## Tyrosine aminotransferase (tat), Danio rerio [A0JMN6]

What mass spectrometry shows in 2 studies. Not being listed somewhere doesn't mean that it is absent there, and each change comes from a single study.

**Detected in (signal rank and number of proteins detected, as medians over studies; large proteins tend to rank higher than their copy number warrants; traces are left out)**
• liver  #1700 of 5200 (1 study)

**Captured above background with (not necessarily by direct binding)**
• AHA-labeled (4 mM, 48 h) vs unlabeled control, in BONCAT (DBCO-agarose click) pull-downs from whole zebrafish larvae: 5.4-fold (n=3)
• AHA-labeled (12 h, day) vs unlabeled control, in BONCAT (DBCO-agarose click) pull-downs from whole zebrafish larvae: quantified only in AHA day (n=3)
• AHA-labeled (12 h, night) vs unlabeled control, in BONCAT (DBCO-agarose click) pull-downs from whole zebrafish larvae: quantified only in AHA night (n=3)